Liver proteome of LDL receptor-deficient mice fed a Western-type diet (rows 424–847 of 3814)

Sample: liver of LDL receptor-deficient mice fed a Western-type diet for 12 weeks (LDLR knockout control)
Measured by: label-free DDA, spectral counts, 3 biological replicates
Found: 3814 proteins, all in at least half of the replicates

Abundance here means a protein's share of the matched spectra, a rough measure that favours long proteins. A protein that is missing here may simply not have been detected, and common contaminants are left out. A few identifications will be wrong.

Clusterin (Clu)  0.056%
Annexin A4 (Anxa4)  0.056%
Ras GTPase-activating-like protein IQGAP1 (Iqgap1)  0.055%
Alpha-2-HS-glycoprotein (Ahsg)  0.055%
Coagulation factor V (F5)  0.055%
Poly(rC)-binding protein 1 (Pcbp1)  0.055%
Cofilin-1 (Cfl1)  0.055%
Tubulin alpha-4A chain (Tuba4a)  0.055%
Adenylyl cyclase-associated protein 1 (Cap1)  0.054%
Enoyl-CoA delta isomerase 2 (Eci2)  0.054%
T-complex protein 1 subunit eta (Cct7)  0.054%
General vesicular transport factor p115 (Uso1)  0.054%
Ferrochelatase, mitochondrial (Fech)  0.054%
Pyrethroid hydrolase Ces2e (Ces2e)  0.054%
NADH dehydrogenase [ubiquinone] iron-sulfur protein 2, mitochondrial (Ndufs2)  0.054%
Histone H4 (H4c1)  0.054%
Small ribosomal subunit protein uS11 (Rps14)  0.054%
Syntaxin-binding protein 1 (Stxbp1)  0.053%
Creatine kinase B-type (Ckb)  0.053%
Inter-alpha-trypsin inhibitor heavy chain H1 (Itih1)  0.053%
Aldehyde dehydrogenase, cytosolic 1 (Aldh1a7)  0.053%
Serine hydroxymethyltransferase, cytosolic (Shmt1)  0.053%
Complement C1s-1 subcomponent (C1s1)  0.053%
Mitochondrial dicarboxylate carrier (Slc25a10)  0.053%
NADH dehydrogenase [ubiquinone] 1 alpha subcomplex subunit 9, mitochondrial (Ndufa9)  0.053%
Peroxisomal sarcosine oxidase (Pipox)  0.053%
Omega-amidase NIT2 (Nit2)  0.053%
Sulfite oxidase, mitochondrial (Suox)  0.053%
NAD(P) transhydrogenase, mitochondrial (Nnt)  0.053%
Probable imidazolonepropionase (Amdhd1)  0.052%
11-beta-hydroxysteroid dehydrogenase 1 (Hsd11b1)  0.052%
Proteasome subunit alpha type-4 (Psma4)  0.052%
Programmed cell death 6-interacting protein (Pdcd6ip)  0.052%
Dolichyl-diphosphooligosaccharide--protein glycosyltransferase subunit 2 (Rpn2)  0.052%
5-oxoprolinase (Oplah)  0.052%
Large ribosomal subunit protein uL16 (Rpl10)  0.052%
Arginine--tRNA ligase, cytoplasmic (Rars1)  0.052%
Glutamate--cysteine ligase catalytic subunit (Gclc)  0.052%
Aspartate--tRNA ligase, cytoplasmic (Dars1)  0.052%
Sodium/potassium-transporting ATPase subunit beta-1 (Atp1b1)  0.052%
ATP-dependent RNA helicase A (Dhx9)  0.052%
Stress-induced-phosphoprotein 1 (Stip1)  0.052%
Coatomer subunit delta (Arcn1)  0.051%
Large ribosomal subunit protein uL3 (Rpl3)  0.051%
Dihydropyrimidinase (Dpys)  0.051%
T-complex protein 1 subunit epsilon (Cct5)  0.051%
ATP synthase F(1) complex subunit gamma, mitochondrial (Atp5f1c)  0.051%
Delta-aminolevulinic acid dehydratase (Alad)  0.051%
Acetyl-CoA carboxylase 1 (Acaca)  0.051%
Thioredoxin domain-containing protein 5 (Txndc5)  0.05%
Disks large homolog 2 (Dlg2)  0.05%
Succinate--CoA ligase [ADP/GDP-forming] subunit alpha, mitochondrial (Suclg1)  0.05%
Alpha-actinin-1 (Actn1)  0.05%
Annexin A2 (Anxa2)  0.05%
Regulator of nonsense transcripts 1 (Upf1)  0.05%
Bile acid-CoA:amino acid N-acyltransferase (Baat)  0.05%
Dynein axonemal heavy chain 17 (Dnah17)  0.05%
Microtubule-associated protein 1B (Map1b)  0.05%
Fructose-bisphosphate aldolase A (Aldoa)  0.05%
Delta(3,5)-Delta(2,4)-dienoyl-CoA isomerase, mitochondrial (Ech1)  0.05%
Guanine nucleotide-binding protein G(I)/G(S)/G(T) subunit beta-1 (Gnb1)  0.05%
A-kinase anchor protein 12 (Akap12)  0.049%
ATP-dependent RNA helicase DDX3X (Ddx3x)  0.049%
ATP synthase peripheral stalk subunit b, mitochondrial (Atp5pb)  0.049%
Polypyrimidine tract-binding protein 1 (Ptbp1)  0.049%
Dihydrolipoyllysine-residue succinyltransferase component of 2-oxoglutarate dehydrogenase complex, mitochondrial (Dlst)  0.049%
2-oxoisovalerate dehydrogenase subunit beta, mitochondrial (Bckdhb)  0.049%
Carbonyl reductase [NADPH] 1 (Cbr1)  0.049%
Sepiapterin reductase (Spr)  0.049%
Kynurenine 3-monooxygenase (Kmo)  0.049%
High mobility group protein B1 (Hmgb1)  0.049%
Glycogen [starch] synthase, liver (Gys2)  0.048%
Dihydropyrimidine dehydrogenase [NADP(+)] (Dpyd)  0.048%
Dynein axonemal heavy chain 8 (Dnah8)  0.048%
Protein ERGIC-53 (Lman1)  0.048%
Liver carboxylesterase 1 (Ces1)  0.048%
D-dopachrome decarboxylase (Ddt)  0.048%
Cytochrome c oxidase subunit 4 isoform 1, mitochondrial (Cox4i1)  0.048%
NADH dehydrogenase [ubiquinone] 1 alpha subcomplex subunit 12 (Ndufa12)  0.048%
Thiopurine S-methyltransferase (Tpmt)  0.048%
Cytochrome c oxidase subunit 2 (Mtco2)  0.048%
Dehydrogenase/reductase SDR family member 1 (Dhrs1)  0.048%
Glutathione S-transferase theta-1 (Gstt1)  0.048%
Lon protease homolog 2, peroxisomal (Lonp2)  0.048%
Immunoglobulin heavy constant mu (Ighm)  0.047%
Flavin reductase (NADPH) (Blvrb)  0.047%
Glycine N-acyltransferase-like protein Keg1 (Keg1)  0.047%
Mitochondrial ornithine transporter 1 (Slc25a15)  0.047%
Alpha-methylacyl-CoA racemase (Amacr)  0.047%
6-phosphogluconate dehydrogenase, decarboxylating (Pgd)  0.047%
Catenin alpha-1 (Ctnna1)  0.047%
Tripeptidyl-peptidase 2 (Tpp2)  0.047%
Enoyl-[acyl-carrier-protein] reductase, mitochondrial (Mecr)  0.047%
Glutathione S-transferase Mu 2 (Gstm2)  0.047%
14-3-3 protein gamma (Ywhag)  0.046%
Complement C1r-A subcomponent (C1ra)  0.046%
Ubiquinone biosynthesis protein COQ9, mitochondrial (Coq9)  0.046%
U5 small nuclear ribonucleoprotein 200 kDa helicase (Snrnp200)  0.046%
AP-2 complex subunit beta (Ap2b1)  0.046%
Na(+)/H(+) exchange regulatory cofactor NHE-RF1 (Nherf1)  0.046%
Inter-alpha-trypsin inhibitor heavy chain H2 (Itih2)  0.046%
Phosphatidylinositol-glycan-specific phospholipase D (Gpld1)  0.046%
SEC14-like protein 4 (Sec14l4)  0.046%
Myosin-14 (Myh14)  0.046%
(3R)-3-hydroxyacyl-CoA dehydrogenase (Hsd17b8)  0.046%
Enoyl-CoA hydratase domain-containing protein 3, mitochondrial (Echdc3)  0.046%
Galactokinase (Galk1)  0.046%
Leucine--tRNA ligase, cytoplasmic (Lars1)  0.046%
N-acyl-aromatic-L-amino acid amidohydrolase (carboxylate-forming) (Acy3)  0.046%
Asparagine--tRNA ligase, cytoplasmic (Nars1)  0.046%
Dynactin subunit 1 (Dctn1)  0.046%
Small ribosomal subunit protein uS7 (Rps5)  0.046%
Superoxide dismutase [Cu-Zn] (Sod1)  0.045%
Sodium/potassium-transporting ATPase subunit alpha-3 (Atp1a3)  0.045%
Peptidyl-prolyl cis-trans isomerase B (Ppib)  0.045%
Cytochrome b-c1 complex subunit Rieske, mitochondrial (Uqcrfs1)  0.045%
Complement factor I (Cfi)  0.045%
NADH dehydrogenase [ubiquinone] flavoprotein 2, mitochondrial (Ndufv2)  0.045%
Extracellular matrix protein 1 (Ecm1)  0.045%
Phytanoyl-CoA dioxygenase, peroxisomal (Phyh)  0.045%
UDP-glucuronosyltransferase 2A3 (Ugt2a3)  0.045%
Disks large homolog 4 (Dlg4)  0.045%
Importin subunit beta-1 (Kpnb1)  0.045%
L-serine dehydratase/L-threonine deaminase (Sds)  0.044%
Eukaryotic translation initiation factor 2 subunit 3, X-linked (Eif2s3x)  0.044%
N(G),N(G)-dimethylarginine dimethylaminohydrolase 1 (Ddah1)  0.044%
Cytochrome c oxidase subunit 6B1 (Cox6b1)  0.044%
Ubiquitin carboxyl-terminal hydrolase 5 (Usp5)  0.044%
Mitochondrial peptide methionine sulfoxide reductase (Msra)  0.044%
Eukaryotic translation initiation factor 3 subunit B (Eif3b)  0.044%
3-mercaptopyruvate sulfurtransferase (Mpst)  0.044%
ATP-dependent RNA helicase DDX1 (Ddx1)  0.044%
Mitochondrial carrier homolog 2 (Mtch2)  0.044%
26S proteasome non-ATPase regulatory subunit 11 (Psmd11)  0.044%
E3 ubiquitin-protein ligase UBR4 (Ubr4)  0.044%
N-acetylmuramoyl-L-alanine amidase (Pglyrp2)  0.044%
Ryanodine receptor 1 (Ryr1)  0.044%
Tetratricopeptide repeat protein 38 (Ttc38)  0.044%
Isoleucine--tRNA ligase, cytoplasmic (Iars1)  0.044%
Nucleobindin-1 (Nucb1)  0.043%
Nucleophosmin (Npm1)  0.043%
Glutaminase liver isoform, mitochondrial (Gls2)  0.043%
BOS complex subunit NOMO1 (Nomo1)  0.043%
Cysteine sulfinic acid decarboxylase (Csad)  0.043%
Mitochondrial amidoxime-reducing component 1 (Mtarc1)  0.043%
Stalled ribosome sensor GCN1 (Gcn1)  0.043%
Mitochondrial 2-oxoglutarate/malate carrier protein (Slc25a11)  0.043%
Ankyrin-2 (Ank2)  0.043%
Myosin-3 (Myh3)  0.043%
Acyl-CoA dehydrogenase family member 10 (Acad10)  0.043%
Elongation factor 1-beta (Eef1b)  0.043%
Serum paraoxonase/arylesterase 1 (Pon1)  0.043%
Ras GTPase-activating protein-binding protein 1 (G3bp1)  0.043%
Thioredoxin reductase 1, cytoplasmic (Txnrd1)  0.043%
Phenazine biosynthesis-like domain-containing protein 1 (Pbld1)  0.043%
Isochorismatase domain-containing protein 2A (Isoc2a)  0.043%
Far upstream element-binding protein 2 (Khsrp)  0.043%
Elongation factor 1-delta (Eef1d)  0.043%
Bifunctional purine biosynthesis protein ATIC (Atic)  0.043%
T-complex protein 1 subunit zeta (Cct6a)  0.043%
Thiol S-methyltransferase TMT1B (Tmt1b)  0.043%
Elongation factor G, mitochondrial (Gfm1)  0.043%
Protein disulfide-isomerase A5 (Pdia5)  0.043%
Myb-binding protein 1A (Mybbp1a)  0.042%
Beta-glucuronidase (Gusb)  0.042%
Cytochrome b-c1 complex subunit 7 (Uqcrb)  0.042%
Membrane-associated progesterone receptor component 1 (Pgrmc1)  0.042%
26S proteasome non-ATPase regulatory subunit 13 (Psmd13)  0.042%
Perilipin-2 (Plin2)  0.042%
Heterogeneous nuclear ribonucleoprotein M (Hnrnpm)  0.042%
Peroxisomal 2,4-dienoyl-CoA reductase [(3E)-enoyl-CoA-producing] (Decr2)  0.042%
Epiplakin (Eppk1)  0.042%
Aspartate dehydrogenase domain-containing protein (Aspdh)  0.042%
Complex I assembly factor ACAD9, mitochondrial (Acad9)  0.042%
ATPase family AAA domain-containing protein 3A (Atad3a)  0.042%
Arylacetamide deacetylase (Aadac)  0.042%
Small ribosomal subunit protein eS8 (Rps8)  0.042%
Enoyl-CoA delta isomerase 1, mitochondrial (Eci1)  0.042%
Ras-related protein Rab-1A (Rab1a)  0.042%
Actin-related protein 3 (Actr3)  0.042%
Laminin subunit beta-2 (Lamb2)  0.042%
Fermitin family homolog 2 (Fermt2)  0.042%
Calpain-2 catalytic subunit (Capn2)  0.042%
Cytosolic non-specific dipeptidase (Cndp2)  0.042%
Reticulon-4 (Rtn4)  0.042%
Myosin-1 (Myh1)  0.041%
NAD-dependent malic enzyme, mitochondrial (Me2)  0.041%
Bifunctional coenzyme A synthase (Coasy)  0.041%
Fatty-acid amide hydrolase 1 (Faah)  0.041%
T-complex protein 1 subunit alpha (Tcp1)  0.041%
Aldo-keto reductase family 1 member D1 (Akr1d1)  0.041%
Proteasome subunit alpha type-7 (Psma7)  0.041%
Coagulation factor XIII B chain (F13b)  0.041%
Methanethiol oxidase (Selenbp1)  0.041%
Endoribonuclease LACTB2 (Lactb2)  0.041%
Cytochrome c oxidase subunit 5A, mitochondrial (Cox5a)  0.041%
Thioredoxin-dependent peroxide reductase, mitochondrial (Prdx3)  0.041%
Filamin-C (Flnc)  0.041%
Guanidino acid hydrolase, mitochondrial (Agmat)  0.041%
Cytochrome c, somatic (Cycs)  0.041%
Plastin-3 (Pls3)  0.041%
Histone H1.2 (H1-2)  0.041%
Alanine aminotransferase 2 (Gpt2)  0.041%
Heterogeneous nuclear ribonucleoprotein Q (Syncrip)  0.041%
Heat shock protein 105 kDa (Hsph1)  0.04%
Microtubule-associated protein 2 (Map2)  0.04%
Glucosidase 2 subunit beta (Prkcsh)  0.04%
Cathepsin Z (Ctsz)  0.04%
Guanine nucleotide-binding protein G(I)/G(S)/G(T) subunit beta-2 (Gnb2)  0.04%
Na(+)/H(+) exchange regulatory cofactor NHE-RF3 (Pdzk1)  0.04%
Enoyl-CoA hydratase domain-containing protein 2, mitochondrial (Echdc2)  0.04%
Galectin-9 (Lgals9)  0.04%
START domain-containing protein 10 (Stard10)  0.04%
26S proteasome regulatory subunit 7 (Psmc2)  0.04%
Microtubule-associated protein 4 (Map4)  0.04%
Acyl-coenzyme A synthetase ACSM2, mitochondrial (Acsm2)  0.04%
Glutamine amidotransferase-like class 1 domain-containing protein 3, mitochondrial (Gatd3)  0.04%
Transaldolase (Taldo1)  0.04%
V-type proton ATPase catalytic subunit A (Atp6v1a)  0.04%
Cytochrome P450 7B1 (Cyp7b1)  0.04%
Heterogeneous nuclear ribonucleoprotein U-like protein 2 (Hnrnpul2)  0.04%
Creatine kinase U-type, mitochondrial (Ckmt1)  0.039%
Isocitrate dehydrogenase [NAD] subunit alpha, mitochondrial (Idh3a)  0.039%
Serine-threonine kinase receptor-associated protein (Strap)  0.039%
Proteasome subunit alpha type-6 (Psma6)  0.039%
Eukaryotic translation initiation factor 3 subunit C (Eif3c)  0.039%
Protein transport protein Sec24A (Sec24a)  0.039%
ATP-binding cassette sub-family A member 6 (Abca6)  0.039%
Small ribosomal subunit protein eS7 (Rps7)  0.039%
Glutathione S-transferase omega-1 (Gsto1)  0.039%
Deaminated glutathione amidase (Nit1)  0.039%
Small ribosomal subunit protein eS17 (Rps17)  0.039%
Leukotriene A-4 hydrolase (Lta4h)  0.039%
Acyl-coenzyme A synthetase ACSM3, mitochondrial (Acsm3)  0.039%
Citramalyl-CoA lyase, mitochondrial (Clybl)  0.039%
UMP-CMP kinase (Cmpk1)  0.039%
Aminopeptidase N (Anpep)  0.039%
Isocitrate dehydrogenase [NAD] subunit gamma 1, mitochondrial (Idh3g)  0.039%
Guanine deaminase (Gda)  0.039%
Dynamin-1-like protein (Dnm1l)  0.039%
Fetuin-B (Fetub)  0.038%
3'(2'),5'-bisphosphate nucleotidase 1 (Bpnt1)  0.038%
Large ribosomal subunit protein eL6 (Rpl6)  0.038%
F-actin-capping protein subunit alpha-2 (Capza2)  0.038%
Large ribosomal subunit protein P2 (Rplp2)  0.038%
Early endosome antigen 1 (Eea1)  0.038%
AP-1 complex subunit beta-1 (Ap1b1)  0.038%
Sideroflexin-1 (Sfxn1)  0.038%
Cytochrome b5 (Cyb5a)  0.038%
Cytochrome P450 2C70 (Cyp2c70)  0.038%
NADH dehydrogenase [ubiquinone] 1 beta subcomplex subunit 10 (Ndufb10)  0.038%
Catenin delta-1 (Ctnnd1)  0.038%
Corticosteroid-binding globulin (Serpina6)  0.038%
Aldo-keto reductase family 1 member C13 (Akr1c13)  0.037%
Contactin-1 (Cntn1)  0.037%
Interferon-inducible GTPase 1 (Iigp1)  0.037%
Small ribosomal subunit protein uS5 (Rps2)  0.037%
Mitochondrial inner membrane m-AAA protease component AFG3L2 (Afg3l2)  0.037%
Cytochrome c oxidase subunit 5B, mitochondrial (Cox5b)  0.037%
Complement component C8 beta chain (C8b)  0.037%
Non-selective voltage-gated ion channel VDAC2 (Vdac2)  0.037%
Vacuolar protein sorting-associated protein 35 (Vps35)  0.037%
Large ribosomal subunit protein uL11 (Rpl12)  0.037%
NADPH-dependent 3-keto-steroid reductase Hsd3b5 (Hsd3b5)  0.037%
Tricarboxylate transport protein, mitochondrial (Slc25a1)  0.037%
Y-box-binding protein 1 (Ybx1)  0.037%
Coatomer subunit epsilon (Cope)  0.037%
2-amino-3-ketobutyrate coenzyme A ligase, mitochondrial (Gcat)  0.037%
Ectonucleoside triphosphate diphosphohydrolase 5 (Entpd5)  0.037%
Alpha-1B-glycoprotein (A1bg)  0.037%
Histidine-rich glycoprotein (Hrg)  0.037%
Plasma kallikrein (Klkb1)  0.037%
Adenosine 5'-monophosphoramidase HINT1 (Hint1)  0.036%
Eukaryotic translation initiation factor 3 subunit L (Eif3l)  0.036%
Inorganic pyrophosphatase 2, mitochondrial (Ppa2)  0.036%
Ras-related protein Rab-2A (Rab2a)  0.036%
C-type lectin domain family 4 member F (Clec4f)  0.036%
Large ribosomal subunit protein uL30 (Rpl7)  0.036%
Actin-related protein 2/3 complex subunit 2 (Arpc2)  0.036%
Small ribosomal subunit protein uS4 (Rps9)  0.036%
Moesin (Msn)  0.036%
Carboxylesterase 3B (Ces3b)  0.036%
Collagen alpha-1(XII) chain (Col12a1)  0.036%
NADH dehydrogenase [ubiquinone] 1 beta subcomplex subunit 9 (Ndufb9)  0.036%
Prenylcysteine oxidase 1 (Pcyox1)  0.036%
DnaJ homolog subfamily A member 1 (Dnaja1)  0.036%
Nicotinate-nucleotide pyrophosphorylase [carboxylating] (Qprt)  0.036%
Large ribosomal subunit protein eL13 (Rpl13)  0.036%
3-ketoacyl-CoA thiolase A, peroxisomal (Acaa1a)  0.036%
Proteasome subunit beta type-4 (Psmb4)  0.036%
Dolichyl-diphosphooligosaccharide--protein glycosyltransferase 48 kDa subunit (Ddost)  0.036%
Fibrillin-1 (Fbn1)  0.035%
Coagulation factor X (F10)  0.035%
Transcriptional activator protein Pur-alpha (Pura)  0.035%
Ras-related protein Rab-7a (Rab7a)  0.035%
Vitronectin (Vtn)  0.035%
Alpha-1-antitrypsin 1-2 (Serpina1b)  0.035%
Cytochrome P450 4A10 (Cyp4a10)  0.035%
Glucokinase regulatory protein (Gckr)  0.035%
Small ribosomal subunit protein eS12 (Rps12)  0.035%
UV excision repair protein RAD23 homolog B (Rad23b)  0.035%
ATP synthase peripheral stalk subunit F6, mitochondrial (Atp5pf)  0.035%
Oxaloacetate tautomerase FAHD1, mitochondrial (Fahd1)  0.035%
Pyruvate dehydrogenase protein X component, mitochondrial (Pdhx)  0.034%
Probable ATP-dependent RNA helicase DDX5 (Ddx5)  0.034%
Nidogen-1 (Nid1)  0.034%
Exportin-2 (Cse1l)  0.034%
NACHT, LRR and PYD domains-containing protein 14 (Nlrp14)  0.034%
Ras-related protein Rab-14 (Rab14)  0.034%
Small ribosomal subunit protein eS10 (Rps10)  0.034%
Superoxide dismutase [Mn], mitochondrial (Sod2)  0.034%
Bleomycin hydrolase (Blmh)  0.034%
Small ribosomal subunit protein eS19 (Rps19)  0.034%
Heterogeneous nuclear ribonucleoprotein F (Hnrnpf)  0.034%
Isobutyryl-CoA dehydrogenase, mitochondrial (Acad8)  0.034%
Transmembrane emp24 domain-containing protein 9 (Tmed9)  0.034%
Transport and Golgi organization protein 1 homolog (Mia3)  0.034%
Small COPII coat GTPase SAR1B (Sar1b)  0.034%
2-oxoadipate dehydrogenase complex component E1 (Dhtkd1)  0.034%
Acid ceramidase (Asah1)  0.034%
Large ribosomal subunit protein uL2 (Rpl8)  0.034%
Rab GDP dissociation inhibitor alpha (Gdi1)  0.034%
Sulfotransferase 1A1 (Sult1a1)  0.034%
Catenin beta-1 (Ctnnb1)  0.034%
Eukaryotic translation initiation factor 3 subunit E (Eif3e)  0.034%
AP-2 complex subunit mu (Ap2m1)  0.034%
Proteasome adapter and scaffold protein ECM29 (Ecpas)  0.034%
Myosin-10 (Myh10)  0.034%
Myosin-8 (Myh8)  0.034%
ATP-dependent 6-phosphofructokinase, muscle type (Pfkm)  0.034%
Cytochrome P450 3A13 (Cyp3a13)  0.033%
Junction plakoglobin (Jup)  0.033%
Tropomyosin alpha-3 chain (Tpm3)  0.033%
Caprin-1 (Caprin1)  0.033%
17-beta-hydroxysteroid dehydrogenase 13 (Hsd17b13)  0.033%
Band 3 anion transport protein (Slc4a1)  0.033%
H/ACA ribonucleoprotein complex subunit DKC1 (Dkc1)  0.033%
Disks large homolog 1 (Dlg1)  0.033%
Alpha-amylase 1 (Amy1)  0.033%
EH domain-containing protein 3 (Ehd3)  0.033%
Nicotinate phosphoribosyltransferase (Naprt)  0.033%
Annexin A7 (Anxa7)  0.033%
Eukaryotic translation initiation factor 3 subunit D (Eif3d)  0.033%
Lipoma-preferred partner homolog (Lpp)  0.033%
Small ribosomal subunit protein uS13 (Rps18)  0.033%
Hydroxyacylglutathione hydrolase, mitochondrial (Hagh)  0.033%
Lysine--tRNA ligase (Kars1)  0.033%
Very-long-chain 3-oxoacyl-CoA reductase (Hsd17b12)  0.033%
Lamin-B1 (Lmnb1)  0.033%
MICOS complex subunit Mic19 (Chchd3)  0.033%
Desmin (Des)  0.033%
Factor VII-activating protease (Habp2)  0.033%
Unconventional myosin-Ic (Myo1c)  0.033%
14-3-3 protein theta (Ywhaq)  0.033%
26S proteasome regulatory subunit 10B (Psmc6)  0.032%
NADH dehydrogenase [ubiquinone] 1 beta subcomplex subunit 6 (Ndufb6)  0.032%
Spliceosome RNA helicase Ddx39b (Ddx39b)  0.032%
Keratin, type I cytoskeletal 19 (Krt19)  0.032%
Eukaryotic translation initiation factor 3 subunit I (Eif3i)  0.032%
Synapsin-2 (Syn2)  0.032%
Endoplasmic reticulum resident protein 44 (Erp44)  0.032%
Tubulin beta-2A chain (Tubb2a)  0.032%
Phenylalanine--tRNA ligase beta subunit (Farsb)  0.032%
Inter-alpha-trypsin inhibitor heavy chain H3 (Itih3)  0.032%
Trans-1,2-dihydrobenzene-1,2-diol dehydrogenase (Dhdh)  0.032%
Galectin-1 (Lgals1)  0.032%
Laminin subunit alpha-5 (Lama5)  0.032%
Lamin-B2 (Lmnb2)  0.032%
F-actin-capping protein subunit beta (Capzb)  0.032%
Mitochondrial import inner membrane translocase subunit Tim13 (Timm13)  0.032%
Coagulation factor XIII A chain (F13a1)  0.032%
Destrin (Dstn)  0.032%
Short/branched chain specific acyl-CoA dehydrogenase, mitochondrial (Acadsb)  0.032%
CCHC-type zinc finger nucleic acid binding protein (Cnbp)  0.032%
Laminin subunit gamma-1 (Lamc1)  0.032%
Plasma membrane calcium-transporting ATPase 2 (Atp2b2)  0.031%
Alanine--glyoxylate aminotransferase (Agxt)  0.031%
Monofunctional C1-tetrahydrofolate synthase, mitochondrial (Mthfd1l)  0.031%
Pre-mRNA-processing factor 19 (Prpf19)  0.031%
Neural cell adhesion molecule 1 (Ncam1)  0.031%
Signal recognition particle subunit SRP68 (Srp68)  0.031%
Kynureninase (Kynu)  0.031%
Large ribosomal subunit protein eL20 (Rpl18a)  0.031%
Putative protein-lysine deacylase ABHD14B (Abhd14b)  0.031%
Parathymosin (Ptms)  0.031%
Large ribosomal subunit protein eL30 (Rpl30)  0.031%
Alpha-2-antiplasmin (Serpinf2)  0.031%
Protein AMBP (Ambp)  0.031%
Alpha-tocopherol transfer protein (Ttpa)  0.031%
COP9 signalosome complex subunit 3 (Cops3)  0.031%
Myosin-6 (Myh6)  0.031%
Methyltransferase-like 26 (Mettl26)  0.031%
EH domain-containing protein 1 (Ehd1)  0.031%
14-3-3 protein beta/alpha (Ywhab)  0.031%
26S proteasome non-ATPase regulatory subunit 6 (Psmd6)  0.031%
Leucine-rich repeat-containing protein 59 (Lrrc59)  0.031%
Ketohexokinase (Khk)  0.031%
Cytochrome c oxidase subunit 6C (Cox6c)  0.031%
Dynamin-1 (Dnm1)  0.031%
E3 SUMO-protein ligase RanBP2 (Ranbp2)  0.03%
Actin, alpha cardiac muscle 1 (Actc1)  0.03%, seen in 2 of 3
Cytochrome b-c1 complex subunit 8 (Uqcrq)  0.03%
MICOS complex subunit MIC13 (Micos13)  0.03%
Farnesyl pyrophosphate synthase (Fdps)  0.03%
Core histone macro-H2A.1 (Macroh2a1)  0.03%
2',3'-cyclic-nucleotide 3'-phosphodiesterase (Cnp)  0.03%
Large ribosomal subunit protein uL6 (Rpl9)  0.03%
Nascent polypeptide-associated complex subunit alpha, muscle-specific form (Naca)  0.03%
All-trans-retinol 13,14-reductase (Retsat)  0.03%
26S proteasome regulatory subunit 6A (Psmc3)  0.03%
Eukaryotic translation initiation factor 2 subunit 1 (Eif2s1)  0.03%
Prolyl endopeptidase (Prep)  0.03%
Alpha-mannosidase 2 (Man2a1)  0.03%
Carboxymethylenebutenolidase homolog (Cmbl)  0.03%
Nuclear mitotic apparatus protein 1 (Numa1)  0.03%
Lysosomal alpha-mannosidase (Man2b1)  0.03%
Aspartyl aminopeptidase (Dnpep)  0.03%
Tenascin (Tnc)  0.03%
Complement C2 (C2)  0.03%
Large ribosomal subunit protein eL8 (Rpl7a)  0.03%
RNA-splicing ligase RtcB homolog (Rtcb)  0.03%
Xylulose kinase (Xylb)  0.03%
Polymerase delta-interacting protein 2 (Poldip2)  0.03%
Eukaryotic translation initiation factor 2 subunit 2 (Eif2s2)  0.03%